Title: Os02g0586400 – Os02g0586400 protein in Oryza sativa

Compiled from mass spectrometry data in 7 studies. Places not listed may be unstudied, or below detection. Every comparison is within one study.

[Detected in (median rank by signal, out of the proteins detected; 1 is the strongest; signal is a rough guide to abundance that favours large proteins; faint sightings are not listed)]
- seed: #400 of 6000 (1 study)
- shoot: #620 of 4300 (1 study)
- shoot (Oryza sativa with Rhizoctonia solani): #660 of 4300 (1 study)
- seedling: #790 of 4200 (1 study)
- leaf: #1300 of 7700 (4 studies, 350 to 4400)
- cultured cells: #1300 of 1900 (1 study)

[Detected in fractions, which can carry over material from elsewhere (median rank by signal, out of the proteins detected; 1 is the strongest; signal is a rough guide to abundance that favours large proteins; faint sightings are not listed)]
- shoot, extracellular vesicles: #300 of 3900 (1 study)
- shoot, extracellular vesicles (Oryza sativa with Rhizoctonia solani): #290 of 3300 (1 study)